## Transcription repressor NadR (nadR) in Bacillus subtilis

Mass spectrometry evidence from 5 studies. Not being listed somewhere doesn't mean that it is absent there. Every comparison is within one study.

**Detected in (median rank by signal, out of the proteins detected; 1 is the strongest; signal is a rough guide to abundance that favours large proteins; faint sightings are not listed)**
• spores and germinating cells: #270 of 1500 (1 study)
• pellicle biofilm: #1100 of 2500 (1 study)
• spores: #900 of 1300 (1 study)
• cultured cells: #1000 of 1600 (1 study)

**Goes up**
• 3% ethanol (60 min) vs untreated, in rsbRA/rsbS stop-codon strain, in Bacillus subtilis PY79 cells with stop codons in rsbRA and rsbS and deletion of other stressosome components: 1.5x (n=3)